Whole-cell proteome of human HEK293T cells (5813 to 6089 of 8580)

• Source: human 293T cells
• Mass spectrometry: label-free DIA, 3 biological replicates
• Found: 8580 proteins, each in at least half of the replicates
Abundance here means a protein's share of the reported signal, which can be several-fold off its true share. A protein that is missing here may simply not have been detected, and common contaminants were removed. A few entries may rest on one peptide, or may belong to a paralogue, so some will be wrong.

rank,symbol,protein,share (ppm),detected in
5813,TGFBR3,Transforming growth factor beta receptor type 3,11,3/3
5814,CWF19L2,CWF19-like protein 2,11,3/3
5815,ERO1B,ERO1-like protein beta,11,3/3
5816,SVIL,Supervillin,11,3/3
5817,KAT14,Cysteine-rich protein 2-binding protein,11,3/3
5818,SLC25A46,Mitochondrial outer membrane protein SLC25A46,11,3/3
5819,ZCCHC12,Zinc finger CCHC domain-containing protein 12,11,3/3
5820,ADAM17,Disintegrin and metalloproteinase domain-containing protein 17,11,3/3
5821,CENPC,Centromere protein C,11,3/3
5822,MICU1,"Calcium uptake protein 1, mitochondrial",11,3/3
5823,COMMD5,COMM domain-containing protein 5,11,3/3
5824,FRYL,Protein furry homolog-like,11,3/3
5825,CCDC28A,Coiled-coil domain-containing protein 28A,11,3/3
5826,TCF20,Transcription factor 20,11,3/3
5827,RUFY2,RUN and FYVE domain-containing protein 2,11,3/3
5828,PLEKHF1,Pleckstrin homology domain-containing family F member 1,11,3/3
5829,RPP14,Ribonuclease P protein subunit p14,11,3/3
5830,A0A2R8Y3M9,Group XIIA secretory phospholipase A2,11,3/3
5831,BRPF3,Bromodomain and PHD finger-containing protein 3,11,3/3
5832,ESCO1,N-acetyltransferase ESCO1,11,3/3
5833,TNRC6A,Trinucleotide repeat-containing gene 6A protein,11,3/3
5834,NDUFAF5,"Arginine-hydroxylase NDUFAF5, mitochondrial",11,3/3
5835,MTIF2,"Translation initiation factor IF-2, mitochondrial",11,3/3
5836,DTWD1,tRNA-uridine aminocarboxypropyltransferase 1,11,3/3
5837,ZNF668,Zinc finger protein 668,11,3/3
5838,KCTD9,BTB/POZ domain-containing protein KCTD9,11,3/3
5839,GLIPR2,Golgi-associated plant pathogenesis-related protein 1,11,3/3
5840,THADA,tRNA (32-2'-O)-methyltransferase regulator THADA,11,3/3
5841,RBMXL1,"RNA binding motif protein, X-linked-like-1",11,3/3
5842,PITX1,Pituitary homeobox 1,11,3/3
5843,E2F4,Transcription factor E2F4,11,3/3
5844,OPA3,Optic atrophy 3 protein,11,3/3
5845,AP3M2,AP-3 complex subunit mu-2,11,3/3
5846,C7orf25,UPF0415 protein C7orf25,11,3/3
5847,MZT1,Mitotic-spindle organizing protein 1,11,3/3
5848,TMEM237,Transmembrane protein 237,11,3/3
5849,CRBN,Protein cereblon,11,3/3
5850,TFAP2A,Transcription factor AP-2-alpha,11,3/3
5851,SNIP1,Smad nuclear-interacting protein 1,11,3/3
5852,TYW5,tRNA wybutosine-synthesizing protein 5,11,3/3
5853,ANGEL1,Protein angel homolog 1,11,3/3
5854,SDHAF4,"Succinate dehydrogenase assembly factor 4, mitochondrial",11,3/3
5855,SLC30A6,Zinc transporter 6,11,3/3
5856,RABL2A/RABL2B,Rab-like protein 2A,11,3/3
5857,GMEB1,Glucocorticoid modulatory element-binding protein 1,11,3/3
5858,TUSC1,Tumor suppressor candidate gene 1 protein,11,3/3
5859,SECISBP2,Selenocysteine insertion sequence-binding protein 2,11,3/3
5860,ABCB8,Mitochondrial potassium channel ATP-binding subunit,11,3/3
5861,PPP4R3B,Serine/threonine-protein phosphatase 4 regulatory subunit 3B,11,3/3
5862,ORC6,Origin recognition complex subunit 6,11,3/3
5863,PIMREG,Protein PIMREG,11,3/3
5864,TRIOBP,TRIO and F-actin-binding protein,11,3/3
5865,CALB2,Calretinin,11,3/3
5866,BRD9,Bromodomain-containing protein 9,11,3/3
5867,PTRH1,Peptidyl-tRNA hydrolase,11,3/3
5868,AHNAK2,Protein AHNAK2,11,3/3
5869,BCL7A,B-cell CLL/lymphoma 7 protein family member A,11,3/3
5870,KIFAP3,Kinesin-associated protein 3,11,3/3
5871,CHPT1,Cholinephosphotransferase 1,11,3/3
5872,RAB25,Ras-related protein Rab-25,11,2/3
5873,MIF4GD,MIF4G domain-containing protein,11,3/3
5874,MTFR1L,Mitochondrial fission regulator 1-like,11,3/3
5875,CASP9,Caspase-9,11,3/3
5876,GUF1,"Translation factor GUF1, mitochondrial",11,3/3
5877,DMAC2,Distal membrane-arm assembly complex protein 2,11,3/3
5878,PLA2G4A,Cytosolic phospholipase A2,11,3/3
5879,VPS37C,Vacuolar protein sorting-associated protein 37C,11,3/3
5880,NKD2,Protein naked cuticle homolog 2,11,2/3
5881,BRD1,Bromodomain-containing protein 1,11,3/3
5882,KATNAL1,Katanin p60 ATPase-containing subunit A-like 1,11,3/3
5883,LLGL2,LLGL scribble cell polarity complex component 2,11,3/3
5884,AMDHD2,N-acetylglucosamine-6-phosphate deacetylase,11,3/3
5885,ZDHHC4,Palmitoyltransferase ZDHHC4,11,3/3
5886,HIC2,Hypermethylated in cancer 2 protein,11,3/3
5887,CAPN7,Calpain-7,11,3/3
5888,STX6,Syntaxin-6,11,3/3
5889,VIPAS39,Spermatogenesis-defective protein 39 homolog,11,3/3
5890,MEIS2,Homeobox protein Meis2,11,3/3
5891,RPUSD4,"Pseudouridylate synthase RPUSD4, mitochondrial",11,3/3
5892,PLCG2,"1-phosphatidylinositol 4,5-bisphosphate phosphodiesterase gamma-2",11,3/3
5893,RUSC1,AP-4 complex accessory subunit RUSC1,11,3/3
5894,CYTH1,Cytohesin-1,11,3/3
5895,RELB,Transcription factor RelB,11,3/3
5896,DENND4C,DENN domain-containing protein 4C,11,3/3
5897,RAB29,Ras-related protein Rab-7L1,10,3/3
5898,GPATCH1,G patch domain-containing protein 1,10,3/3
5899,DNTTIP1,Deoxynucleotidyltransferase terminal-interacting protein 1,10,3/3
5900,ZZEF1,Zinc finger ZZ-type and EF-hand domain-containing protein 1,10,3/3
5901,IL2RG,Cytokine receptor common subunit gamma,10,3/3
5902,TEDC1,Tubulin epsilon and delta complex protein 1,10,3/3
5903,SULT1A3/SULT1A4,Sulfotransferase 1A3,10,3/3
5904,GALE,UDP-glucose 4-epimerase,10,3/3
5905,COA1,Cytochrome c oxidase assembly factor 1 homolog,10,3/3
5906,TAF5L,TAF5-like RNA polymerase II p300/CBP-associated factor-associated factor 65 kDa subunit 5L,10,3/3
5907,COL3A1,Collagen alpha-1(III) chain,10,3/3
5908,SUPT20H,Transcription factor SPT20 homolog,10,3/3
5909,RFX3,Transcription factor RFX3,10,3/3
5910,DDX59,Probable ATP-dependent RNA helicase DDX59,10,3/3
5911,MTMR12,Myotubularin-related protein 12,10,3/3
5912,VPS41,Vacuolar protein sorting-associated protein 41 homolog,10,3/3
5913,RASA3,Ras GTPase-activating protein 3,10,3/3
5914,NEU1,Sialidase-1,10,3/3
5915,UNK,RING finger protein unkempt homolog,10,3/3
5916,C2orf76,UPF0538 protein C2orf76,10,3/3
5917,MOB3A,MOB kinase activator 3A,10,3/3
5918,SAP30L,Histone deacetylase complex subunit SAP30L,10,3/3
5919,CHST14,Carbohydrate sulfotransferase 14,10,3/3
5920,CTIF,CBP80/20-dependent translation initiation factor,10,3/3
5921,KAT2A,Histone acetyltransferase KAT2A,10,3/3
5922,SMAD2,Mothers against decapentaplegic homolog 2,10,3/3
5923,MAU2,MAU2 chromatid cohesion factor homolog,10,3/3
5924,CAMK4,Calcium/calmodulin-dependent protein kinase type IV,10,3/3
5925,DNAH14,Dynein axonemal heavy chain 14,10,3/3
5926,KLHL9,Kelch-like protein 9,10,3/3
5927,CAMKK1,Calcium/calmodulin-dependent protein kinase kinase 1,10,3/3
5928,SCARF2,Scavenger receptor class F member 2,10,3/3
5929,FAM98C,Protein FAM98C,10,3/3
5930,SHB,SH2 domain-containing adapter protein B,10,3/3
5931,NCBP2AS2,Protein NCBP2AS2,10,3/3
5932,ZNF609,Zinc finger protein 609,10,3/3
5933,PIAS1,E3 SUMO-protein ligase PIAS1,10,3/3
5934,EEF1AKMT1,EEF1A lysine methyltransferase 1,10,3/3
5935,HS6ST2,Heparan-sulfate 6-O-sulfotransferase 2,10,3/3
5936,IGLL1,Immunoglobulin lambda-like polypeptide 1,10,2/3
5937,MTIF3,"Translation initiation factor IF-3, mitochondrial",10,3/3
5938,ORMDL2,ORM1-like protein 2,10,3/3
5939,ANKRD46,Ankyrin repeat domain-containing protein 46,10,3/3
5940,FBXO2,F-box only protein 2,10,3/3
5941,RAD51,DNA repair protein RAD51 homolog 1,10,3/3
5942,PARP2,Poly [ADP-ribose] polymerase 2,10,3/3
5943,GSDME,Gasdermin-E,10,3/3
5944,STARD3NL,STARD3 N-terminal-like protein,10,3/3
5945,PRMT9,Protein arginine N-methyltransferase 9,10,3/3
5946,SLC12A9,Solute carrier family 12 member 9,10,3/3
5947,BDH1,"D-beta-hydroxybutyrate dehydrogenase, mitochondrial",10,3/3
5948,WDR7,WD repeat-containing protein 7,10,3/3
5949,ZKSCAN1,Zinc finger protein with KRAB and SCAN domains 1,10,3/3
5950,PANK3,Pantothenate kinase 3,10,3/3
5951,CHM,Rab proteins geranylgeranyltransferase component A 1,10,3/3
5952,TPRN,Taperin,10,3/3
5953,CENPX,Centromere protein X,10,3/3
5954,C2CD5,C2 domain-containing protein 5,10,3/3
5955,VMA22,Vacuolar ATPase assembly protein VMA22,10,3/3
5956,FMNL1,Formin-like protein 1,10,3/3
5957,PCYOX1L,Prenylcysteine oxidase 1-like,10,3/3
5958,SLC25A33,Solute carrier family 25 member 33,10,3/3
5959,FAM89A,Protein FAM89A,10,3/3
5960,FRRS1,Ferric-chelate reductase 1,10,3/3
5961,MRPL52,Large ribosomal subunit protein mL52,10,3/3
5962,AKT3,RAC-gamma serine/threonine-protein kinase,10,3/3
5963,TMEM245,Transmembrane protein 245,10,3/3
5964,MT-CYB,Cytochrome b,10,3/3
5965,TRIM44,Tripartite motif-containing protein 44,10,3/3
5966,BRAP,BRCA1-associated protein,10,3/3
5967,TM2D3,TM2 domain-containing protein 3,10,3/3
5968,PODXL2,Podocalyxin-like protein 2,10,3/3
5969,AMZ2,Archaemetzincin-2,10,3/3
5970,SACS,Sacsin,10,3/3
5971,SKA3,Spindle and kinetochore-associated protein 3,10,3/3
5972,RAB39A,Ras-related protein Rab-39A,10,3/3
5973,KCT2,Keratinocyte-associated transmembrane protein 2,10,3/3
5974,RAVER2,Ribonucleoprotein PTB-binding 2,10,3/3
5975,ATF6B,Cyclic AMP-dependent transcription factor ATF-6 beta,10,3/3
5976,ITGA5,Integrin alpha-5,10,3/3
5977,ALKBH7,"Alpha-ketoglutarate-dependent dioxygenase alkB homolog 7, mitochondrial",10,3/3
5978,PIGH,Phosphatidylinositol N-acetylglucosaminyltransferase subunit H,10,3/3
5979,YIF1B,Protein YIF1B,10,3/3
5980,UBAC2,Ubiquitin-associated domain-containing protein 2,10,3/3
5981,MAFG,Transcription factor MafG,10,3/3
5982,CENPT,Centromere protein T,10,3/3
5983,TBX2,T-box transcription factor TBX2,10,3/3
5984,PROSER1,Proline and serine-rich protein 1,10,3/3
5985,TUBB4A,Tubulin beta-4A chain,10,3/3
5986,USP25,Ubiquitin carboxyl-terminal hydrolase 25,10,3/3
5987,YY1AP1,YY1-associated protein 1,10,3/3
5988,SDC2,Syndecan-2,10,3/3
5989,APEX2,DNA-(apurinic or apyrimidinic site) endonuclease 2,10,3/3
5990,TBC1D10A,TBC1 domain family member 10A,10,3/3
5991,ICE2,Little elongation complex subunit 2,10,3/3
5992,DNAJC30,"DnaJ homolog subfamily C member 30, mitochondrial",10,3/3
5993,SYVN1,E3 ubiquitin-protein ligase synoviolin,10,3/3
5994,HOXB4,Homeobox protein Hox-B4,10,3/3
5995,MED12,Mediator of RNA polymerase II transcription subunit 12,10,3/3
5996,INPP4A,Inositol polyphosphate-4-phosphatase type I A,10,3/3
5997,CNNM4,Metal transporter CNNM4,10,3/3
5998,MED28,Mediator of RNA polymerase II transcription subunit 28,10,3/3
5999,IMPACT,Protein IMPACT,10,3/3
6000,ITPR2,"Inositol 1,4,5-trisphosphate-gated calcium channel ITPR2",10,3/3
6001,PPP1R35,Protein phosphatase 1 regulatory subunit 35,10,3/3
6002,CACUL1,CDK2-associated and cullin domain-containing protein 1,10,3/3
6003,ITGB8,Integrin beta-8,10,2/3
6004,MLYCD,"Malonyl-CoA decarboxylase, mitochondrial",9.9,3/3
6005,MBLAC1,Metallo-beta-lactamase domain-containing protein 1,9.9,3/3
6006,CDH3,Cadherin-3,9.9,3/3
6007,NOCT,Nocturnin,9.9,3/3
6008,LIN54,Protein lin-54 homolog,9.9,3/3
6009,SIKE1,Suppressor of IKBKE 1,9.9,3/3
6010,RAB9B,Ras-related protein Rab-9B,9.9,3/3
6011,SH2B1,SH2B adapter protein 1,9.9,3/3
6012,BCDIN3D,RNA 5'-monophosphate methyltransferase,9.9,3/3
6013,ARHGAP32,Rho GTPase-activating protein 32,9.9,3/3
6014,PLEK2,Pleckstrin-2,9.9,3/3
6015,CPEB2,Cytoplasmic polyadenylation element-binding protein 2,9.9,3/3
6016,ALKBH3,Alpha-ketoglutarate-dependent dioxygenase alkB homolog 3,9.9,3/3
6017,F8A1,40-kDa huntingtin-associated protein,9.9,3/3
6018,USB1,U6 snRNA phosphodiesterase 1,9.9,3/3
6019,DNM1,Dynamin-1,9.9,3/3
6020,SMTN,Smoothelin,9.9,3/3
6021,IGSF3,Immunoglobulin superfamily member 3,9.8,3/3
6022,CD46,Membrane cofactor protein,9.8,3/3
6023,TFAP4,Transcription factor AP-4,9.8,3/3
6024,IKBKB,Inhibitor of nuclear factor kappa-B kinase subunit beta,9.8,3/3
6025,PHLDB1,Pleckstrin homology-like domain family B member 1,9.8,3/3
6026,TRIM29,Tripartite motif-containing protein 29,9.8,3/3
6027,SLITRK5,SLIT and NTRK-like protein 5,9.8,3/3
6028,AKT1,RAC-alpha serine/threonine-protein kinase,9.8,3/3
6029,XPC,DNA repair protein complementing XP-C cells,9.8,3/3
6030,MSL3,MSL complex subunit 3,9.8,3/3
6031,SLC49A4,Solute carrier family 49 member 4,9.8,3/3
6032,EHHADH,Peroxisomal bifunctional enzyme,9.8,3/3
6033,C1orf174,UPF0688 protein C1orf174,9.8,3/3
6034,PCIF1,mRNA (2'-O-methyladenosine-N(6)-)-methyltransferase,9.8,3/3
6035,SYK,Tyrosine-protein kinase SYK,9.8,3/3
6036,WDR13,WD repeat-containing protein 13,9.8,3/3
6037,PRX,Periaxin,9.7,3/3
6038,RBPJ,Recombining binding protein suppressor of hairless,9.7,3/3
6039,GPR180,Integral membrane protein GPR180,9.7,3/3
6040,YJU2,Splicing factor YJU2,9.7,3/3
6041,PPL,Periplakin,9.7,3/3
6042,TAPBP,Tapasin,9.7,3/3
6043,SLC2A8,"Solute carrier family 2, facilitated glucose transporter member 8",9.7,3/3
6044,NAA80,N-alpha-acetyltransferase 80,9.7,3/3
6045,DPH7,Diphthine methyltransferase,9.7,3/3
6046,RNF14,E3 ubiquitin-protein ligase RNF14,9.7,3/3
6047,NCOR2,Nuclear receptor corepressor 2,9.7,3/3
6048,TAF8,Transcription initiation factor TFIID subunit 8,9.7,3/3
6049,MCRIP2,MAPK regulated corepressor interacting protein 2,9.7,3/3
6050,ANKRD44,Serine/threonine-protein phosphatase 6 regulatory ankyrin repeat subunit B,9.7,3/3
6051,PHKA2,"Phosphorylase b kinase regulatory subunit alpha, liver isoform",9.7,3/3
6052,GBP1,Guanylate-binding protein 1,9.7,3/3
6053,GLCCI1,Glucocorticoid-induced transcript 1 protein,9.7,3/3
6054,ASTE1,Single-strand DNA endonuclease ASTE1,9.7,3/3
6055,ANKRD50,Ankyrin repeat domain-containing protein 50,9.6,3/3
6056,PHC1,Polyhomeotic-like protein 1,9.6,3/3
6057,VEZF1,Vascular endothelial zinc finger 1,9.6,3/3
6058,EXOC6B,Exocyst complex component 6B,9.6,3/3
6059,DGKE,Diacylglycerol kinase epsilon,9.6,3/3
6060,UCK1,Uridine-cytidine kinase 1,9.6,3/3
6061,MAP4K5,Mitogen-activated protein kinase kinase kinase kinase 5,9.6,3/3
6062,SDR39U1,Epimerase family protein SDR39U1,9.6,3/3
6063,MIA2,Melanoma inhibitory activity protein 2,9.6,3/3
6064,UEVLD,Ubiquitin-conjugating enzyme E2 variant 3,9.6,3/3
6065,MKRN3,E3 ubiquitin-protein ligase makorin-3,9.6,3/3
6066,OGFRL1,Opioid growth factor receptor-like protein 1,9.6,3/3
6067,ABR,Active breakpoint cluster region-related protein,9.6,3/3
6068,UBXN8,UBX domain-containing protein 8,9.6,3/3
6069,ITGB4,Integrin beta-4,9.6,3/3
6070,C2orf69,Mitochondrial protein C2orf69,9.6,3/3
6071,CHPF2,Chondroitin sulfate glucuronyltransferase,9.6,3/3
6072,IQCB1,IQ calmodulin-binding motif-containing protein 1,9.6,3/3
6073,NFAT5,Nuclear factor of activated T-cells 5,9.6,3/3
6074,PLEKHO1,Pleckstrin homology domain-containing family O member 1,9.6,3/3
6075,MET,Hepatocyte growth factor receptor,9.6,3/3
6076,GBP6,Guanylate-binding protein 6,9.6,3/3
6077,EMILIN1,EMILIN-1,9.6,3/3
6078,PLSCR1,Phospholipid scramblase 1,9.6,3/3
6079,CALCOCO1,Calcium-binding and coiled-coil domain-containing protein 1,9.6,3/3
6080,ACBD7,Acyl-CoA-binding domain-containing protein 7,9.6,3/3
6081,DYNLT3,Dynein light chain Tctex-type 3,9.6,3/3
6082,PAAT,ATPase PAAT,9.5,3/3
6083,DTNA,Dystrobrevin alpha,9.5,3/3
6084,PRMT6,Protein arginine N-methyltransferase 6,9.5,3/3
6085,RBBP8,DNA endonuclease RBBP8,9.5,3/3
6086,LRIF1,Ligand-dependent nuclear receptor-interacting factor 1,9.5,3/3
6087,FAM83A,Protein FAM83A,9.5,2/3
6088,JTB,Protein JTB,9.5,3/3
6089,TTC33,Tetratricopeptide repeat protein 33,9.5,3/3